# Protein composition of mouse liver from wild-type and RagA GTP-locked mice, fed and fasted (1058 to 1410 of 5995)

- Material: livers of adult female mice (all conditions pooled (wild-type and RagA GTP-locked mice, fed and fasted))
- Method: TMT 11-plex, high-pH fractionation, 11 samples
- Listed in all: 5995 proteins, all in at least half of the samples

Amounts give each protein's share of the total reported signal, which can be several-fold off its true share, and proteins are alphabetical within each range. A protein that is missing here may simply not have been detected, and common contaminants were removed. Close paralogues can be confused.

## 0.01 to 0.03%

| symbol | protein name |
| --- | --- |
| Aacs | Acetoacetyl-CoA synthetase |
| Aarsd1 | Alanyl-tRNA editing protein Aarsd1 |
| Abhd14b | Putative protein-lysine deacylase ABHD14B |
| Abhd6 | Monoacylglycerol lipase ABHD6 |
| Acaa1b | 3-ketoacyl-CoA thiolase B, peroxisomal |
| Acbd3 | Golgi resident protein GCP60 |
| Acot2 | Acyl-coenzyme A thioesterase 2, mitochondrial |
| Acp6 | Lysophosphatidic acid phosphatase type 6 |
| Acsf3 | Malonate--CoA ligase ACSF3, mitochondrial |
| Acy1 | Aminoacylase-1 |
| Acy3 | N-acyl-aromatic-L-amino acid amidohydrolase (carboxylate-forming) |
| Ada | Adenosine deaminase |
| Adi1 | Acireductone dioxygenase |
| Adsl | Adenylosuccinate lyase |
| Adss1 | Adenylosuccinate synthetase isozyme 1 |
| Adss2 | Adenylosuccinate synthetase isozyme 2 |
| Agmat | Guanidino acid hydrolase, mitochondrial |
| Agpat2 | 1-acyl-sn-glycerol-3-phosphate acyltransferase beta |
| Agpat3 | 1-acyl-sn-glycerol-3-phosphate acyltransferase gamma |
| Ak4 | Adenylate kinase 4, mitochondrial |
| Akap9 | A-kinase anchor protein 9 |
| Akr1e2 | 1,5-anhydro-D-fructose reductase |
| Als2 | Alsin |
| Amt | Aminomethyltransferase, mitochondrial |
| Ankfy1 | Rabankyrin-5 |
| Anxa3 | Annexin A3 |
| Anxa7 | Annexin A7 |
| Aox1 | Aldehyde oxidase 1 |
| Ap1g1 | AP-1 complex subunit gamma-1 |
| Ap1m1 | AP-1 complex subunit mu-1 |
| Arfgef2 | Brefeldin A-inhibited guanine nucleotide-exchange protein 2 |
| Asah1 | Acid ceramidase |
| Ascc3 | Activating signal cointegrator 1 complex subunit 3 |
| Atad1 | Outer mitochondrial transmembrane helix translocase |
| Atg7 | Ubiquitin-like modifier-activating enzyme ATG7 |
| Atp13a1 | Endoplasmic reticulum transmembrane helix translocase |
| Atp1b1 | Sodium/potassium-transporting ATPase subunit beta-1 |
| Atp5mk | ATP synthase F(0) complex subunit k, mitochondrial |
| Atxn2 | Ataxin-2 |
| Azgp1 | Zinc-alpha-2-glycoprotein |
| Baiap2l1 | BAR/IMD domain-containing adapter protein 2-like 1 |
| Blvra | Biliverdin reductase A |
| Bsg | Basigin |
| Bzw1 | eIF5-mimic protein 2 |
| C2cd2 | C2 domain-containing protein 2 |
| Ca1 | Carbonic anhydrase 1 |
| Ca5a | Carbonic anhydrase 5A, mitochondrial |
| Cacybp | Calcyclin-binding protein |
| Cast | Calpastatin |
| Ccar1 | Cell division cycle and apoptosis regulator protein 1 |
| Ccdc22 | Coiled-coil domain-containing protein 22 |
| Ccdc93 | Coiled-coil domain-containing protein 93 |
| Cdv3 | Protein CDV3 |
| Ces1e | Carboxylesterase 1E |
| Ces2c | Acylcarnitine hydrolase |
| Cfh | Complement factor H |
| Cfl2 | Cofilin-2 |
| Chchd3 | MICOS complex subunit Mic19 |
| Chil3/Chil4 | Chitinase-like protein 3 |
| Ckap4 | Cytoskeleton-associated protein 4 |
| Ckb | Creatine kinase B-type |
| Clint1 | Clathrin interactor 1 |
| Clmn | Calmin |
| Clpb | Mitochondrial disaggregase |
| Clpp | ATP-dependent Clp protease proteolytic subunit, mitochondrial |
| Cmas | N-acylneuraminate cytidylyltransferase |
| Cnn3 | Calponin-3 |
| Coasy | Bifunctional coenzyme A synthase |
| Col18a1 | Collagen alpha-1(XVIII) chain |
| Cope | Coatomer subunit epsilon |
| Copg2 | Coatomer subunit gamma-2 |
| Coro1b | Coronin-1B |
| Cox5b | Cytochrome c oxidase subunit 5B, mitochondrial |
| Cpox | Oxygen-dependent coproporphyrinogen-III oxidase, mitochondrial |
| Cpped1 | Serine/threonine-protein phosphatase CPPED1 |
| Cpq | Carboxypeptidase Q |
| Creg1 | Protein CREG1 |
| Cryl1 | Lambda-crystallin homolog |
| Csnk2a1 | Casein kinase II subunit alpha |
| Csnk2a2 | Casein kinase II subunit alpha' |
| Ctnnb1 | Catenin beta-1 |
| Cul2 | Cullin-2 |
| Cul5 | Cullin-5 |
| Cyp2b9 | Cytochrome P450 2B9 |
| Cyp2c50 | Cytochrome P450 2C50 |
| Cyp39a1 | 24-hydroxycholesterol 7-alpha-hydroxylase |
| Cyp4v2 | Cytochrome P450 4V2 |
| Dag1 | Dystroglycan 1 |
| Ddx19a | ATP-dependent RNA helicase DDX19A |
| Dhdh | Trans-1,2-dihydrobenzene-1,2-diol dehydrogenase |
| Dhrs7 | Dehydrogenase/reductase SDR family member 7 |
| Dnajb11 | DnaJ homolog subfamily B member 11 |
| Dnajb4 | DnaJ homolog subfamily B member 4 |
| Dnajc7 | DnaJ homolog subfamily C member 7 |
| Dstn | Destrin |
| Efl1 | Elongation factor-like GTPase 1 |
| Efr3a | Protein EFR3 homolog A |
| Egfr | Epidermal growth factor receptor |
| Eif2s3x/Eif2s3y | Eukaryotic translation initiation factor 2 subunit 3, X-linked |
| Eif3f | Eukaryotic translation initiation factor 3 subunit F |
| Eif3i | Eukaryotic translation initiation factor 3 subunit I |
| Eif3j1/Eif3j2 | Eukaryotic translation initiation factor 3 subunit J-A |
| Eif4a2 | Eukaryotic initiation factor 4A-II |
| Eif4a3 | Eukaryotic initiation factor 4A-III |
| Elavl1 | ELAV-like protein 1 |
| Eps8l2 | Epidermal growth factor receptor kinase substrate 8-like protein 2 |
| Esyt2 | Extended synaptotagmin-2 |
| F5 | Coagulation factor V |
| Fads1 | Acyl-CoA (8-3)-desaturase |
| Fads2 | Acyl-CoA 6-desaturase |
| Faf2 | FAS-associated factor 2 |
| Farp2 | FERM, ARHGEF and pleckstrin domain-containing protein 2 |
| Farsb | Phenylalanine--tRNA ligase beta subunit |
| Fdxr | NADPH:adrenodoxin oxidoreductase, mitochondrial |
| Flad1 | FAD synthase |
| Fus | RNA-binding protein FUS |
| Fxr1 | RNA-binding protein FXR1 |
| Gapvd1 | GTPase-activating protein and VPS9 domain-containing protein 1 |
| Gcc2 | GRIP and coiled-coil domain-containing protein 2 |
| Gchfr | GTP cyclohydrolase 1 feedback regulatory protein |
| Gck | Hexokinase-4 |
| Gcsh | Glycine cleavage system H protein, mitochondrial |
| Glrx3 | Glutaredoxin-3 |
| Gmps | GMP synthase [glutamine-hydrolyzing] |
| Gns | N-acetylglucosamine-6-sulfatase |
| Golga2 | Golgin subfamily A member 2 |
| Golga5 | Golgin subfamily A member 5 |
| Gpam | Glycerol-3-phosphate acyltransferase 1, mitochondrial |
| Gpd1l | Glycerol-3-phosphate dehydrogenase 1-like protein |
| Gpld1 | Phosphatidylinositol-glycan-specific phospholipase D |
| Grhpr | Glyoxylate reductase/hydroxypyruvate reductase |
| Gsdmd | Gasdermin-D |
| Gvin1 | Interferon-induced very large GTPase 1 |
| Hao1 | 2-Hydroxyacid oxidase 1 |
| Hars1 | Histidine--tRNA ligase, cytoplasmic |
| Hbs1l | HBS1-like protein |
| Hdhd3 | Haloacid dehalogenase-like hydrolase domain-containing protein 3 |
| Hdhd5 | Haloacid dehalogenase-like hydrolase domain-containing 5 |
| Herc4 | Probable E3 ubiquitin-protein ligase HERC4 |
| Hnrnph2 | Heterogeneous nuclear ribonucleoprotein H2 |
| Hnrnpul1 | Heterogeneous nuclear ribonucleoprotein U-like protein 1 |
| Hnrnpul2 | Heterogeneous nuclear ribonucleoprotein U-like protein 2 |
| Hp | Haptoglobin |
| Hsd17b12 | Very-long-chain 3-oxoacyl-CoA reductase |
| Hsd17b8 | (3R)-3-hydroxyacyl-CoA dehydrogenase |
| Hspa1a/Hspa1b | Heat shock 70 kDa protein 1A |
| Htra2 | Serine protease HTRA2, mitochondrial |
| Idh3a | Isocitrate dehydrogenase [NAD] subunit alpha, mitochondrial |
| Idi1 | Isopentenyl-diphosphate Delta-isomerase 1 |
| Ido2 | Indoleamine 2,3-dioxygenase 2 |
| Impdh2 | Inosine-5'-monophosphate dehydrogenase 2 |
| Inpp1 | Inositol polyphosphate 1-phosphatase |
| Insr | Insulin receptor |
| Irgm1 | Immunity-related GTPase family M protein 1 |
| Isoc1 | Isochorismatase domain-containing protein 1 |
| Iyd | Iodotyrosine deiodinase 1 |
| Khdrbs1 | KH domain-containing, RNA-binding, signal transduction-associated protein 1 |
| Lactb2 | Endoribonuclease LACTB2 |
| Lasp1 | LIM and SH3 domain protein 1 |
| Lgmn | Legumain |
| Lpgat1 | Acyl-CoA:lysophosphatidylglycerol acyltransferase 1 |
| Lrba | Lipopolysaccharide-responsive and beige-like anchor protein |
| Lrpap1 | Alpha-2-macroglobulin receptor-associated protein |
| Lrrfip1 | Leucine-rich repeat flightless-interacting protein 1 |
| Lypla2 | Acyl-protein thioesterase 2 |
| Man1a1 | Mannosyl-oligosaccharide 1,2-alpha-mannosidase IA |
| Manba | Beta-mannosidase |
| Mavs | Mitochondrial antiviral-signaling protein |
| Mfn2 | Mitofusin-2 |
| Mipep | Mitochondrial intermediate peptidase |
| Mpc1 | Mitochondrial pyruvate carrier 1 |
| Mrps27 | Small ribosomal subunit protein mS27 |
| Mrps9 | Small ribosomal subunit protein uS9m |
| Mtap | S-methyl-5'-thioadenosine phosphorylase |
| Mtarc1 | Mitochondrial amidoxime-reducing component 1 |
| Mtrex | Exosome RNA helicase MTR4 |
| Mtus1 | Microtubule-associated tumor suppressor 1 homolog |
| Myl6 | Myosin light polypeptide 6 |
| Myo1d | Unconventional myosin-Id |
| Naga | Alpha-N-acetylgalactosaminidase |
| Nap1l1 | Nucleosome assembly protein 1-like 1 |
| Napg | Gamma-soluble NSF attachment protein |
| Nat2 | Arylamine N-acetyltransferase 2 |
| Nat8f2 | N-acetyltransferase family 8 member 2 |
| Naxe | NAD(P)H-hydrate epimerase |
| Nceh1 | Neutral cholesterol ester hydrolase 1 |
| Nckap1 | Nck-associated protein 1 |
| Ncln | BOS complex subunit NCLN |
| Ndufa13 | NADH dehydrogenase [ubiquinone] 1 alpha subcomplex subunit 13 |
| Ndufa5 | NADH dehydrogenase [ubiquinone] 1 alpha subcomplex subunit 5 |
| Ndufa7 | NADH dehydrogenase [ubiquinone] 1 alpha subcomplex subunit 7 |
| Ndufaf2 | NADH dehydrogenase [ubiquinone] 1 alpha subcomplex assembly factor 2 |
| Ndufb11 | NADH dehydrogenase [ubiquinone] 1 beta subcomplex subunit 11, mitochondrial |
| Ndufb7 | NADH dehydrogenase [ubiquinone] 1 beta subcomplex subunit 7 |
| Ndufs4 | NADH dehydrogenase [ubiquinone] iron-sulfur protein 4, mitochondrial |
| Nedd4 | E3 ubiquitin-protein ligase NEDD4 |
| Nfs1 | Cysteine desulfurase |
| Nit1 | Deaminated glutathione amidase |
| Nme1 | Nucleoside diphosphate kinase A |
| Nploc4 | Nuclear protein localization protein 4 homolog |
| Nsdhl | Sterol-4-alpha-carboxylate 3-dehydrogenase, decarboxylating |
| Nudc | Nuclear migration protein nudC |
| Nudt12 | NAD-capped RNA hydrolase NUDT12 |
| Nup133 | Nuclear pore complex protein Nup133 |
| Nup214 | Nuclear pore complex protein Nup214 |
| Nup98 | Nuclear pore complex protein Nup98-Nup96 |
| Ociad1 | OCIA domain-containing protein 1 |
| Osbp | Oxysterol-binding protein 1 |
| Osbpl1a | Oxysterol-binding protein-related protein 1 |
| Osbpl8 | Oxysterol-binding protein-related protein 8 |
| Pafah2 | Platelet-activating factor acetylhydrolase 2, cytoplasmic |
| Parp1 | Poly [ADP-ribose] polymerase 1 |
| Parva | Alpha-parvin |
| Pcbd1 | Pterin-4-alpha-carbinolamine dehydratase |
| Pcyt1a | Choline-phosphate cytidylyltransferase A |
| Pex19 | Peroxisomal biogenesis factor 19 |
| Pfas | Phosphoribosylformylglycinamidine synthase |
| Pgm2 | Phosphopentomutase |
| Pigs | GPI-anchor transamidase component PIGS |
| Pik3ap1 | Phosphoinositide 3-kinase adapter protein 1 |
| Plekha6 | Pleckstrin homology domain-containing family A member 6 |
| Plg | Plasminogen |
| Plin3 | Perilipin-3 |
| Pm20d1 | N-fatty-acyl-amino acid synthase/hydrolase PM20D1 |
| Pnn | Pinin |
| Pnpla8 | Calcium-independent phospholipase A2-gamma |
| Pnpo | Pyridoxine-5'-phosphate oxidase |
| Poldip2 | Polymerase delta-interacting protein 2 |
| Pon3 | Serum paraoxonase/lactonase 3 |
| Ppm1a | Protein phosphatase 1A |
| Ppp1r12a | Protein phosphatase 1 regulatory subunit 12A |
| Ppp1r7 | Protein phosphatase 1 regulatory subunit 7 |
| Ppp5c | Serine/threonine-protein phosphatase 5 |
| Preb | Guanine nucleotide-exchange factor SEC12 |
| Prkag1 | 5'-AMP-activated protein kinase subunit gamma-1 |
| Prpf40a | Pre-mRNA-processing factor 40 homolog A |
| Prpf6 | Pre-mRNA-processing factor 6 |
| Prxl2a | Peroxiredoxin-like 2A |
| Psip1 | PC4 and SFRS1-interacting protein |
| Psma3 | Proteasome subunit alpha type-3 |
| Psmb1 | Proteasome subunit beta type-1 |
| Psmb3 | Proteasome subunit beta type-3 |
| Psmb5 | Proteasome subunit beta type-5 |
| Psmb7 | Proteasome subunit beta type-7 |
| Psmb8 | Proteasome subunit beta type-8 |
| Psmd14 | 26S proteasome non-ATPase regulatory subunit 14 |
| Psme4 | Proteasome activator complex subunit 4 |
| Ptbp1 | Polypyrimidine tract-binding protein 1 |
| Ptcd3 | Small ribosomal subunit protein mS39 |
| Ptges2 | Prostaglandin E synthase 2 |
| Ptpn11 | Tyrosine-protein phosphatase non-receptor type 11 |
| Puf60 | Poly(U)-binding-splicing factor PUF60 |
| Pura | Transcriptional activator protein Pur-alpha |
| Q91V76 | Ester hydrolase C11orf54 homolog |
| Rab3gap2 | Rab3 GTPase-activating protein non-catalytic subunit |
| Rab5c | Ras-related protein Rab-5C |
| Rabggta | Geranylgeranyl transferase type-2 subunit alpha |
| Rars2 | Probable arginine--tRNA ligase, mitochondrial |
| Rbm39 | RNA-binding protein 39 |
| Rmdn1 | Regulator of microtubule dynamics protein 1 |
| Rnh1 | Ribonuclease inhibitor |
| Rpl10/Rpl10l | Large ribosomal subunit protein uL16 |
| Rpl13 | Large ribosomal subunit protein eL13 |
| Rpl15 | Large ribosomal subunit protein eL15 |
| Rpl19 | Large ribosomal subunit protein eL19 |
| Rpl23a | Large ribosomal subunit protein uL23 |
| Rpl27 | Large ribosomal subunit protein eL27 |
| Rpl28 | Large ribosomal subunit protein eL28 |
| Rpl30 | Large ribosomal subunit protein eL30 |
| Rpl7a | Large ribosomal subunit protein eL8 |
| Rps11 | Small ribosomal subunit protein uS17 |
| Rps14 | Small ribosomal subunit protein uS11 |
| Rps5 | Small ribosomal subunit protein uS7 |
| Rsu1 | Ras suppressor protein 1 |
| Ruvbl2 | RuvB-like 2 |
| Sae1 | SUMO-activating enzyme subunit 1 |
| Sar1b | Small COPII coat GTPase SAR1B |
| Scarb1 | Scavenger receptor class B member 1 |
| Scrib | Protein scribble homolog |
| Scrn2 | Secernin-2 |
| Scrn3 | Secernin-3 |
| Sel1l | Protein sel-1 homolog 1 |
| Sepsecs | O-phosphoseryl-tRNA(Sec) selenium transferase |
| Septin2 | Septin-2 |
| Septin7 | Septin-7 |
| Serping1 | Plasma protease C1 inhibitor |
| Setd3 | Actin-histidine N-methyltransferase |
| Sfxn2 | Sideroflexin-2 |
| Sh3glb2 | Endophilin-B2 |
| Shtn1 | Shootin-1 |
| Skic8 | Superkiller complex protein 8 |
| Slc25a1 | Tricarboxylate transport protein, mitochondrial |
| Slc25a21 | Mitochondrial 2-oxodicarboxylate carrier |
| Slc25a22 | Mitochondrial glutamate carrier 1 |
| Slc25a42 | Mitochondrial coenzyme A transporter SLC25A42 |
| Slc4a1 | Band 3 anion transport protein |
| Sltm | SAFB-like transcription modulator |
| Smarca5 | SWI/SNF-related matrix-associated actin-dependent regulator of chromatin subfamily A member 5 |
| Snap47 | Synaptosomal-associated protein 47 |
| Snrnp70 | U1 small nuclear ribonucleoprotein 70 kDa |
| Snx1 | Sorting nexin-1 |
| Srrm2 | Serine/arginine repetitive matrix protein 2 |
| Ssr4 | Translocon-associated protein subunit delta |
| Stbd1 | Starch-binding domain-containing protein 1 |
| Stoml2 | Stomatin-like protein 2, mitochondrial |
| Sugct | Succinyl-CoA:glutarate CoA-transferase |
| Sult3a1 | Amine sulfotransferase |
| Supt16h | FACT complex subunit SPT16 |
| Supt5h | Transcription elongation factor SPT5 |
| Supt6h | Transcription elongation factor SPT6 |
| Svil | Supervillin |
| Tagln2 | Transgelin-2 |
| Tardbp | TAR DNA-binding protein 43 |
| Tat | Tyrosine aminotransferase |
| Tbca | Tubulin-specific chaperone A |
| Tbcb | Tubulin-folding cofactor B |
| Tbcel | Tubulin-specific chaperone cofactor E-like protein |
| Tbl2 | Transducin beta-like protein 2 |
| Tcerg1 | Transcription elongation regulator 1 |
| Tex2 | Testis-expressed protein 2 |
| Tmem214 | Transmembrane protein 214 |
| Tmsb4x | Thymosin beta-4 |
| Tomm40 | Mitochondrial import receptor subunit TOM40 homolog |
| Tor1aip1 | Torsin-1A-interacting protein 1 |
| Tpm3 | Tropomyosin alpha-3 chain |
| Tpt1 | Translationally-controlled tumor protein |
| Tsn | Translin |
| Tsnax | Translin-associated protein X |
| Ttr | Transthyretin |
| Tuba1b/Tuba1c/Tuba1a/… | Tubulin alpha-1B chain |
| Twf1 | Twinfilin-1 |
| Txn2 | Thioredoxin, mitochondrial |
| Tymp | Thymidine phosphorylase |
| U2surp | U2 snRNP-associated SURP motif-containing protein |
| Uba2 | SUMO-activating enzyme subunit 2 |
| Ube2l3 | Ubiquitin-conjugating enzyme E2 L3 |
| Ube3a | Ubiquitin-protein ligase E3A |
| Ubxn4 | UBX domain-containing protein 4 |
| Ugt1a6 | UDP-glucuronosyltransferase 1A6 |
| Ugt3a1 | UDP-glucuronosyltransferase 3A1 |
| Urod | Uroporphyrinogen decarboxylase |
| Usp4 | Ubiquitin carboxyl-terminal hydrolase 4 |
| Vps36 | Vacuolar protein-sorting-associated protein 36 |
| Washc5 | WASH complex subunit 5 |
| Xpnpep1 | Xaa-Pro aminopeptidase 1 |
| Xrcc6 | X-ray repair cross-complementing protein 6 |
| Xrn2 | 5'-3' exoribonuclease 2 |
| Yme1l1 | ATP-dependent zinc metalloprotease YME1L1 |
| Ywhah | 14-3-3 protein eta |
| Zc3h15 | Zinc finger CCCH domain-containing protein 15 |
| Znf638 | Zinc finger protein 638 |
| Zw10 | Centromere/kinetochore protein zw10 homolog |
| Zzef1 | Zinc finger ZZ-type and EF-hand domain-containing protein 1 |